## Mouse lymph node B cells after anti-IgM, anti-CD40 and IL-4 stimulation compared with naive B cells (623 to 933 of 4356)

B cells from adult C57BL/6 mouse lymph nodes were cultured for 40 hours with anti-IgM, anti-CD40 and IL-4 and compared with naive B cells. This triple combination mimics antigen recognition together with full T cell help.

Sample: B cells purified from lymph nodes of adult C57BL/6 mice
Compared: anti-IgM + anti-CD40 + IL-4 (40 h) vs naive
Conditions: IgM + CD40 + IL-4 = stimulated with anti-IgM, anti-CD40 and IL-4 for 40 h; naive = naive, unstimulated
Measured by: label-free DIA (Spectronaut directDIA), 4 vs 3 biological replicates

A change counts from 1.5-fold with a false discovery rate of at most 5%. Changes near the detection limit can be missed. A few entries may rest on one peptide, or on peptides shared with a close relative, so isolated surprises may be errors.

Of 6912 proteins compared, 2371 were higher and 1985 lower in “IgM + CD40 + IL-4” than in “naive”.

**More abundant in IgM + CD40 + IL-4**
Traf6 TNF receptor-associated factor 6 [6.7×, 4/4 agree]
Pla2g12a Group XIIA secretory phospholipase A2 [6.6×, 4/4 agree]
Sh2d2a SH2 domain-containing protein 2A [6.6×, 4/4 agree]
Pak4 Serine/threonine-protein kinase PAK 4 [6.6×, 4/4 agree]
Nampt Nicotinamide phosphoribosyltransferase [6.6×, 4/4 agree]
Mkln1 Muskelin [6.6×, 4/4 agree]
Rpl4 Large ribosomal subunit protein uL4 [6.6×, 4/4 agree]
Mcm2 DNA replication licensing factor MCM2 [6.5×, 4/4 agree]
Ftsj3 pre-rRNA 2'-O-ribose RNA methyltransferase FTSJ3 [6.5×, 4/4 agree]
Srm Spermidine synthase [6.5×, 4/4 agree]
Pcgf5 Polycomb group RING finger protein 5 [6.5×, 4/4 agree]
Chka Choline kinase alpha [6.5×, 4/4 agree]
Grpel2 GrpE protein homolog 2, mitochondrial [6.5×, 4/4 agree]
Igf2bp3 Insulin-like growth factor 2 mRNA-binding protein 3 [6.5×, 4/4 agree]
Txndc9 Thioredoxin domain-containing protein 9 [6.5×, 4/4 agree]
Pdp2 [Pyruvate dehydrogenase [acetyl-transferring]]-phosphatase 2, mitochondrial [6.5×, 4/4 agree]
Dhfr Dihydrofolate reductase [6.4×, 4/4 agree]
Mettl6 tRNA N(3)-cytidine methyltransferase METTL6 [6.4×, 4/4 agree]
Dnajc21 DnaJ homolog subfamily C member 21 [6.4×, 4/4 agree]
Stmn2 Stathmin-2 [6.4×, 4/4 agree]
Hmbox1 Homeobox-containing protein 1 [6.3×, 4/4 agree]
Pms1 Q8PMS1 homolog 1, mismatch repair system component [6.3×, 4/4 agree]
Cuedc2 CUE domain-containing protein 2 [6.3×, 4/4 agree]
Cd44 CD44 antigen [6.3×, 4/4 agree]
Rassf3 Ras association domain-containing protein 3 [6.3×, 3/3 agree]
Tex30 Testis-expressed protein 30 [6.3×, 4/4 agree]
Stat5a Signal transducer and activator of transcription 5A [6.2×, 4/4 agree]
Tarbp2 RISC-loading complex subunit TARBP2 [6.2×, 4/4 agree]
Prkci Protein kinase C iota type [6.2×, 4/4 agree]
Mrpl42 Large ribosomal subunit protein mL42 [6.2×, 4/4 agree]
Ucp2 Dicarboxylate carrier UCP2 [6.1×, 4/4 agree]
Acot7 Cytosolic acyl coenzyme A thioester hydrolase [6.1×, 4/4 agree]
Lpcat4 Lysophospholipid acyltransferase LPCAT4 [6.1×, 4/4 agree]
Pdcd2l Programmed cell death protein 2-like [6.1×, 4/4 agree]
Slc3a2 Amino acid transporter heavy chain SLC3A2 [6.1×, 4/4 agree]
Mrm3 rRNA methyltransferase 3, mitochondrial [6.1×, 4/4 agree]
Zng1 Zinc-regulated GTPase metalloprotein activator 1 [6.1×, 4/4 agree]
Rlim E3 ubiquitin-protein ligase RLIM [6.1×, 4/4 agree]
Kifc1 Kinesin-like protein KIFC1 [6.1×, 4/4 agree]
Mad2l1 Mitotic spindle assembly checkpoint protein MAD2A [6×, 4/4 agree]
Prim1 DNA primase small subunit [6×, 4/4 agree]
Traf1 TNF receptor-associated factor 1 [6×, 4/4 agree]
Slfn2 Schlafen family member 2 [6×, 4/4 agree]
Chchd4 Mitochondrial intermembrane space import and assembly protein 40 [6×, 4/4 agree]
Kdm3a Lysine-specific demethylase 3A [6×, 4/4 agree]
Ddx28 Probable ATP-dependent RNA helicase DDX28 [5.9×, 4/4 agree]
Pinx1 PIN2/TERF1-interacting telomerase inhibitor 1 [5.8×, 4/4 agree]
Setd6 N-lysine methyltransferase SETD6 [5.8×, 4/4 agree]
Srfbp1 Serum response factor-binding protein 1 [5.8×, 4/4 agree]
Cenpt Centromere protein T [5.7×, 4/4 agree]
Top2a DNA topoisomerase 2-alpha [5.7×, 4/4 agree]
Itpk1 Inositol-tetrakisphosphate 1-kinase [5.7×, 4/4 agree]
Esf1 ESF1 homolog [5.7×, 4/4 agree]
Slc7a1 High affinity cationic amino acid transporter 1 [5.7×, 4/4 agree]
Snupn Snurportin-1 [5.7×, 4/4 agree]
Rif1 Telomere-associated protein RIF1 [5.7×, 4/4 agree]
Shmt2 Serine hydroxymethyltransferase, mitochondrial [5.7×, 4/4 agree]
Rbpj Recombining binding protein suppressor of hairless [5.7×, 4/4 agree]
Ampd2 AMP deaminase 2 [5.7×, 4/4 agree]
Ttc27 Tetratricopeptide repeat protein 27 [5.6×, 4/4 agree]
Bzw2 eIF5-mimic protein 1 [5.6×, 4/4 agree]
Specc1l Cytospin-A [5.6×, 4/4 agree]
Zcchc9 Zinc finger CCHC domain-containing protein 9 [5.6×, 4/4 agree]
Slamf7 SLAM family member 7 [5.6×, 4/4 agree]
Kdm8 Bifunctional peptidase and arginyl-hydroxylase JMJD5 [5.6×, 4/4 agree]
Timm8a1 Mitochondrial import inner membrane translocase subunit Tim8 A [5.6×, 4/4 agree]
Anapc10 Anaphase-promoting complex subunit 10 [5.6×, 4/4 agree]
Slc4a7 Sodium bicarbonate cotransporter 3 [5.6×, 4/4 agree]
Crls1 Cardiolipin synthase (CMP-forming) [5.6×, 4/4 agree]
Dhx32 Putative pre-mRNA-splicing factor ATP-dependent RNA helicase DHX32 [5.5×, 4/4 agree]
Man1a2 Mannosyl-oligosaccharide 1,2-alpha-mannosidase IB [5.5×, 4/4 agree]
Naa20 N-alpha-acetyltransferase 20 [5.5×, 4/4 agree]
Rdh11 Retinol dehydrogenase 11 [5.5×, 4/4 agree]
Ctps1 CTP synthase 1 [5.5×, 4/4 agree]
Trim27 Zinc finger protein RFP [5.5×, 4/4 agree]
Znf598 E3 ubiquitin-protein ligase ZNF598 [5.5×, 4/4 agree]
Mgrn1 E3 ubiquitin-protein ligase MGRN1 [5.5×, 4/4 agree]
Txlna Alpha-taxilin [5.5×, 4/4 agree]
Nolc1 Nucleolar and coiled-body phosphoprotein 1 [5.5×, 4/4 agree]
Paat ATPase PAAT [5.4×, 4/4 agree]
Lap3 Cytosol aminopeptidase [5.4×, 4/4 agree]
Pex13 Peroxisomal membrane protein PEX13 [5.4×, 4/4 agree]
Gtf2e2 General transcription factor IIE subunit 2 [5.4×, 4/4 agree]
Ubn2 Ubinuclein-2 [5.4×, 4/4 agree]
Ftsj1 tRNA (cytidine(32)/guanosine(34)-2'-O)-methyltransferase [5.4×, 4/4 agree]
Abcf2 ATP-binding cassette sub-family F member 2 [5.3×, 4/4 agree]
Ctnna1 Catenin alpha-1 [5.3×, 4/4 agree]
Noc3l Nucleolar complex protein 3 homolog [5.3×, 4/4 agree]
Nufip2 FMR1-interacting protein NUFIP2 [5.3×, 4/4 agree]
Iqcb1 IQ calmodulin-binding motif-containing protein 1 [5.3×, 4/4 agree]
Pola2 DNA polymerase alpha subunit B [5.3×, 4/4 agree]
Nmt2 Glycylpeptide N-tetradecanoyltransferase 2 [5.3×, 4/4 agree]
Golm1 Golgi membrane protein 1 [5.3×, 4/4 agree]
Rpl13a Large ribosomal subunit protein uL13 [5.3×, 4/4 agree]
Alkbh7 Alpha-ketoglutarate-dependent dioxygenase alkB homolog 7, mitochondrial [5.2×, 4/4 agree]
Dda1 DET1- and DDB1-associated protein 1 [5.2×, 4/4 agree]
Romo1 Reactive oxygen species modulator 1 [5.2×, 4/4 agree]
Prkca Protein kinase C alpha type [5.2×, 4/4 agree]
Lamc1 Laminin subunit gamma-1 [5.2×, 4/4 agree]
Hat1 Histone acetyltransferase type B catalytic subunit [5.2×, 4/4 agree]
Ngrn Neugrin [5.2×, 4/4 agree]
Lactb2 Endoribonuclease LACTB2 [5.1×, 4/4 agree]
Cars1 Cysteine--tRNA ligase, cytoplasmic [5.1×, 4/4 agree]
Mdn1 A2Midasin [5.1×, 4/4 agree]

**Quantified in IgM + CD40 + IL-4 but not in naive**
Kif14 Kinesin-like protein KIF14 [4/4 replicates]
Cnot6 CCR4-NOT transcription complex subunit 6 [4/4 replicates]
Akap1 A-kinase anchor protein 1, mitochondrial [4/4 replicates]
Abcb6 ATP-binding cassette sub-family B member 6 [4/4 replicates]
Dgkh Diacylglycerol kinase eta [4/4 replicates]
Plekhf1 Pleckstrin homology domain-containing family F member 1 [4/4 replicates]
Kif18b Kinesin-like protein KIF18B [4/4 replicates]
Mgme1 Mitochondrial genome maintenance exonuclease 1 [4/4 replicates]
Wdr62 WD repeat-containing protein 62 [4/4 replicates]
Slc19a1 Reduced folate transporter [4/4 replicates]
Dnajc15 DnaJ homolog subfamily C member 15 [4/4 replicates]
Pomp Proteasome maturation protein [4/4 replicates]
Aspm Abnormal spindle-like microcephaly-associated protein homolog [4/4 replicates]
Plxnc1 Plexin-C1 [4/4 replicates]
Atxn1 Ataxin-1 [4/4 replicates]
Hivep1 Zinc finger protein 40 [4/4 replicates]
Esco2 N-acetyltransferase ESCO2 [4/4 replicates]
Mpeg1 Macrophage-expressed gene 1 protein [4/4 replicates]
Slc12a4 Solute carrier family 12 member 4 [4/4 replicates]
Chrna4 Neuronal acetylcholine receptor subunit alpha-4 [4/4 replicates]
Ccnb2 G2/mitotic-specific cyclin-B2 [4/4 replicates]
Mis12 Protein MIS12 homolog [4/4 replicates]
Arhgap19 Rho GTPase-activating protein 19 [4/4 replicates]
Akirin2 Akirin-2 [4/4 replicates]
Srebf2 Sterol regulatory element-binding protein 2 [4/4 replicates]
Lcmt2 tRNA wybutosine-synthesizing protein 4 [4/4 replicates]
Raet1b Retinoic acid early-inducible protein 1-beta [4/4 replicates]
Pim1 Serine/threonine-protein kinase pim-1 [4/4 replicates]
Knl1 Outer kinetochore KNL1 complex subunit KNL1 [4/4 replicates]
Bora Protein aurora borealis [4/4 replicates]
Cry1 Cryptochrome-1 [4/4 replicates]
Bag2 BAG family molecular chaperone regulator 2 [4/4 replicates]
Siva1 Apoptosis regulatory protein Siva [4/4 replicates]
Fanca Fanconi anemia group A protein homolog [4/4 replicates]
Hexim2 Protein HEXIM2 [4/4 replicates]
Gch1 GTP cyclohydrolase 1 [4/4 replicates]
Macroh2a2 Core histone macro-H2A.2 [4/4 replicates]
Tmem62 Transmembrane protein 62 [4/4 replicates]
Fam117b Protein FAM117B [4/4 replicates]
Camsap1 Calmodulin-regulated spectrin-associated protein 1 [4/4 replicates]
Map3k20 Mitogen-activated protein kinase kinase kinase 20 [4/4 replicates]
Stxbp1 Syntaxin-binding protein 1 [4/4 replicates]
Coq10b Coenzyme Q-binding protein COQ10 homolog B, mitochondrial [4/4 replicates]
Pyroxd1 Pyridine nucleotide-disulfide oxidoreductase domain-containing protein 1 [4/4 replicates]
Pole4 DNA polymerase epsilon subunit 4 [4/4 replicates]
Mrpl35 Large ribosomal subunit protein bL35m [4/4 replicates]
Scd4 Stearoyl-CoA desaturase 4 [4/4 replicates]
Ccdc180 F6Coiled-coil domain containing 180 [4/4 replicates]
Recql4 ATP-dependent DNA helicase Q4 [4/4 replicates]
Slc7a6 Y+L amino acid transporter 2 [4/4 replicates]
Rp1 Oxygen-regulated protein 1 [4/4 replicates]
Gla Alpha-galactosidase A [4/4 replicates]
Mib1 E3 ubiquitin-protein ligase MIB1 [4/4 replicates]
Nabp1 SOSS complex subunit B2 [4/4 replicates]
Pabir1 P2R1A-PPP2R2A-interacting phosphatase regulator 1 [4/4 replicates]
Sass6 Spindle assembly abnormal protein 6 homolog [4/4 replicates]
Qsox2 Sulfhydryl oxidase 2 [4/4 replicates]
Knstrn Small kinetochore-associated protein [4/4 replicates]
Prr11 Proline-rich protein 11 [4/4 replicates]
Maoa Amine oxidase [flavin-containing] A [4/4 replicates]
Ralgapa2 Ral GTPase-activating protein subunit alpha-2 [4/4 replicates]
Ska1 SKA complex subunit 1 [4/4 replicates]
Mtbp Mdm2-binding protein [4/4 replicates]
Lrr1 Leucine-rich repeat protein 1 [4/4 replicates]
Cpped1 Serine/threonine-protein phosphatase CPPED1 [4/4 replicates]
Orai1 Calcium release-activated calcium channel protein 1 [4/4 replicates]
Ift27 Intraflagellar transport protein 27 homolog [4/4 replicates]
Nt5dc2 A0A2I35'-nucleotidase domain containing 2 [4/4 replicates]
Gpt2 Alanine aminotransferase 2 [4/4 replicates]
Gcsh Glycine cleavage system H protein, mitochondrial [4/4 replicates]
Bard1 BRCA1-associated RING domain protein 1 [4/4 replicates]
Slc23a2 Solute carrier family 23 member 2 [4/4 replicates]
Fbxo5 F-box only protein 5 [4/4 replicates]
Repin1 DNA-binding protein REPIN1 [4/4 replicates]
Tfb2m Dimethyladenosine transferase 2, mitochondrial [4/4 replicates]
Pmm1 Phosphomannomutase 1 [4/4 replicates]
Nsl1 Kinetochore-associated protein NSL1 homolog [4/4 replicates]
Lrrc42 Leucine-rich repeat-containing protein 42 [4/4 replicates]
Pgpep1 Pyroglutamyl-peptidase 1 [4/4 replicates]
Kct2 Keratinocyte-associated transmembrane protein 2 [4/4 replicates]
Slc1a4 Neutral amino acid transporter A [4/4 replicates]
Trappc6a Trafficking protein particle complex subunit 6A [4/4 replicates]
Mybl2 Myb-related protein B [4/4 replicates]
Timm8b Mitochondrial import inner membrane translocase subunit Tim8 B [4/4 replicates]
Armcx3 Armadillo repeat-containing X-linked protein 3 [4/4 replicates]
Ticrr Treslin [4/4 replicates]
Slfn9 Schlafen family member 9 [4/4 replicates]
Spag5 Sperm-associated antigen 5 [4/4 replicates]
Alkbh6 Probable RNA/DNA demethylase ALKBH6 [4/4 replicates]
Nr4a3 Nuclear receptor subfamily 4 group A member 3 [4/4 replicates]
Tcf4 Transcription factor 4 [4/4 replicates]
Psmc3ip Homologous-pairing protein 2 homolog [4/4 replicates]
Samtor S-adenosylmethionine sensor upstream of mTORC1 [4/4 replicates]
Mcph1 Microcephalin [4/4 replicates]
Ptpn3 Tyrosine-protein phosphatase non-receptor type 3 [4/4 replicates]
Gan Gigaxonin [4/4 replicates]
Fzr1 Fizzy-related protein homolog [4/4 replicates]
Polr3g DNA-directed RNA polymerase III subunit RPC7 [4/4 replicates]
Cd9 CD9 antigen [4/4 replicates]
Donson Protein downstream neighbor of Son [4/4 replicates]
Brf1 Transcription factor IIIB 90 kDa subunit [4/4 replicates]
Usp37 Ubiquitin carboxyl-terminal hydrolase 37 [4/4 replicates]
Dusp4 Dual specificity protein phosphatase 4 [4/4 replicates]

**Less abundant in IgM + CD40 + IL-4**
Kbtbd11 Kelch repeat and BTB domain-containing protein 11 [7.8×, 4/4 agree]
Myadm Myeloid-associated differentiation marker [7.8×, 4/4 agree]
Haao 3-hydroxyanthranilate 3,4-dioxygenase [7.7×, 4/4 agree]
Ghdc GH3 domain-containing protein [7.7×, 4/4 agree]
Arhgap26 Rho GTPase-activating protein 26 [7.7×, 4/4 agree]
Gsn Gelsolin [7.7×, 4/4 agree]
Cbx7 Chromobox protein homolog 7 [7.7×, 2/2 agree]
Ezh1 Histone-lysine N-methyltransferase EZH1 [7.7×, 4/4 agree]
Jmjd7 Bifunctional peptidase and (3S)-lysyl hydroxylase Jmjd7 [7.6×, 4/4 agree]
Senp7 Sentrin-specific protease 7 [7.6×, 4/4 agree]
Cirbp Cold-inducible RNA-binding protein [7.6×, 4/4 agree]
Scrn3 Secernin-3 [7.6×, 4/4 agree]
Rhoh Rho-related GTP-binding protein RhoH [7.6×, 4/4 agree]
Arhgap45 Rho GTPase-activating protein 45 [7.6×, 4/4 agree]
Ralgps2 Ras-specific guanine nucleotide-releasing factor RalGPS2 [7.5×, 4/4 agree]
Matk Megakaryocyte-associated tyrosine-protein kinase [7.5×, 4/4 agree]
Hsd11b1 11-beta-hydroxysteroid dehydrogenase 1 [7.5×, 4/4 agree]
Znf639 Zinc finger protein 639 [7.5×, 4/4 agree]
Gpd1l Glycerol-3-phosphate dehydrogenase 1-like protein [7.5×, 4/4 agree]
Cd79a B-cell antigen receptor complex-associated protein alpha chain [7.4×, 4/4 agree]
Setdb2 Histone-lysine N-methyltransferase SETDB2 [7.4×, 4/4 agree]
H1-1 Histone H1.1 [7.4×, 4/4 agree]
Zbtb14 Zinc finger and BTB domain-containing protein 14 [7.3×, 4/4 agree]
Dpp4 Dipeptidyl peptidase 4 [7.3×, 4/4 agree]
Mbd4 Methyl-CpG-binding domain protein 4 [7.3×, 4/4 agree]
Itih3 Inter-alpha-trypsin inhibitor heavy chain H3 [7.2×, 4/4 agree]
Jakmip1 Janus kinase and microtubule-interacting protein 1 [7.2×, 4/4 agree]
Cd22 B-cell receptor CD22 [7.2×, 4/4 agree]
Ssh1 Protein phosphatase Slingshot homolog 1 [7.1×, 4/4 agree]
Tubb1 Tubulin beta-1 chain [7.1×, 3/3 agree]
Rab28 Ras-related protein Rab-28 [7.1×, 2/2 agree]
Sorl1 Sortilin-related receptor [7.1×, 4/4 agree]
Znf524 Zinc finger protein 524 [7.1×, 3/3 agree]
Pml Protein PML [7.1×, 4/4 agree]
Agpat2 1-acyl-sn-glycerol-3-phosphate acyltransferase beta [7.1×, 2/2 agree]
Kyat1 Kynurenine--oxoglutarate transaminase 1 [7×, 4/4 agree]
Cep250 Centrosome-associated protein CEP250 [7×, 4/4 agree]
Plekhm1 Pleckstrin homology domain-containing family M member 1 [7×, 4/4 agree]
Hemgn Hemogen [6.9×, 3/3 agree]
Ets1 Protein C-ets-1 [6.9×, 4/4 agree]
Kmt2e Inactive histone-lysine N-methyltransferase 2E [6.9×, 4/4 agree]
Pctp Phosphatidylcholine transfer protein [6.9×, 4/4 agree]
Cyb5d2 Neuferricin [6.8×, 2/2 agree]
Serpinc1 Antithrombin-III [6.7×, 4/4 agree]
Arhgef11 Q68Rho guanine nucleotide exchange factor (GEF) 11 [6.7×, 4/4 agree]
Znf512 Zinc finger protein 512 [6.7×, 4/4 agree]
Suox Sulfite oxidase, mitochondrial [6.7×, 4/4 agree]
Ca2 Carbonic anhydrase 2 [6.6×, 4/4 agree]
Cep78 Centrosomal protein of 78 kDa [6.6×, 4/4 agree]
Tbc1d8b TBC1 domain family member 8B [6.6×, 4/4 agree]
Crip1 Cysteine-rich protein 1 [6.6×, 4/4 agree]
Hp1bp3 Heterochromatin protein 1-binding protein 3 [6.6×, 4/4 agree]
Odf2 Outer dense fiber protein 2 [6.6×, 4/4 agree]
Znf276 Zinc finger protein 276 [6.6×, 4/4 agree]
H1-2 Histone H1.2 [6.5×, 4/4 agree]
A2m Alpha-2-macroglobulin-P [6.5×, 4/4 agree]
Glyctk Glycerate kinase [6.5×, 4/4 agree]
Irak2 Interleukin-1 receptor-associated kinase-like 2 [6.5×, 4/4 agree]
Serpinf1 Pigment epithelium-derived factor [6.5×, 2/2 agree]
Aldh3a2 Aldehyde dehydrogenase family 3 member A2 [6.5×, 4/4 agree]
Cybc1 Cytochrome b-245 chaperone 1 [6.5×, 4/4 agree]
H2bc21 Histone H2B type 2-E [6.5×, 4/4 agree]
Ptk2b Protein-tyrosine kinase 2-beta [6.5×, 4/4 agree]
Dguok Deoxyguanosine kinase, mitochondrial [6.5×, 4/4 agree]
Ikzf3 Zinc finger protein Aiolos [6.5×, 4/4 agree]
Arhgap4 Q80Rho GTPase activating protein 4 [6.4×, 4/4 agree]
Cblb E3 ubiquitin-protein ligase CBL-B [6.4×, 4/4 agree]
Brms1l Breast cancer metastasis-suppressor 1-like protein [6.4×, 4/4 agree]
Bin1 Myc box-dependent-interacting protein 1 [6.4×, 4/4 agree]
Anxa6 Annexin A6 [6.3×, 4/4 agree]
Dennd3 DENN domain-containing protein 3 [6.3×, 4/4 agree]
Fn1 Fibronectin [6.3×, 2/2 agree]
Prr14 Proline-rich protein 14 [6.3×, 4/4 agree]
Acsf2 Medium-chain acyl-CoA ligase ACSF2, mitochondrial [6.3×, 4/4 agree]
Ighv1-84 Immunoglobulin heavy variable 1-84 [6.2×, 3/3 agree]
Taf13 Transcription initiation factor TFIID subunit 13 [6.2×, 2/2 agree]
Trim14 Tripartite motif-containing protein 14 [6.2×, 4/4 agree]
Q9CRW3 UPF0538 protein C2orf76 homolog [6.1×, 2/2 agree]
Mthfs 5-formyltetrahydrofolate cyclo-ligase [6.1×, 4/4 agree]
Samhd1 Deoxynucleoside triphosphate triphosphohydrolase SAMHD1 [6.1×, 4/4 agree]
Cd79b B-cell antigen receptor complex-associated protein beta chain [6.1×, 4/4 agree]
Lyn Tyrosine-protein kinase Lyn [6.1×, 4/4 agree]
Trim65 E3 ubiquitin-protein ligase TRIM65 [6.1×, 4/4 agree]
Ighv2-5 A0A075B5Immunoglobulin heavy variable 2-5 [6.1×, 3/3 agree]
Apoa1 Apolipoprotein A-I [6×, 4/4 agree]
Pitpnm1 Membrane-associated phosphatidylinositol transfer protein 1 [6×, 4/4 agree]
Cbr3 Carbonyl reductase [NADPH] 3 [6×, 4/4 agree]
Setd1b Histone-lysine N-methyltransferase SETD1B [6×, 4/4 agree]
P01864 Ig gamma-2A chain C region secreted form [6×, 4/4 agree]
Zfand1 AN1-type zinc finger protein 1 [6×, 4/4 agree]
Gbp4 Guanylate-binding protein 4 [6×, 4/4 agree]
Ube2d1 Ubiquitin-conjugating enzyme E2 D1 [6×, 4/4 agree]
Serpind1 Heparin cofactor 2 [6×, 3/3 agree]
Snx20 Sorting nexin-20 [6×, 4/4 agree]
Abl1 Tyrosine-protein kinase ABL1 [6×, 4/4 agree]
Lgals8 Galectin-8 [6×, 4/4 agree]
Tbc1d10c Carabin [5.9×, 4/4 agree]
Hba Hemoglobin subunit alpha [5.9×, 4/4 agree]
Rbbp9 Serine hydrolase RBBP9 [5.9×, 4/4 agree]
Fcsk L-fucose kinase [5.9×, 4/4 agree]
F13b Coagulation factor XIII B chain [5.9×, 2/2 agree]
S1pr4 Sphingosine 1-phosphate receptor 4 [5.9×, 4/4 agree]
Akap13 A-kinase anchor protein 13 [5.9×, 4/4 agree]
Jup Junction plakoglobin [5.8×, 4/4 agree]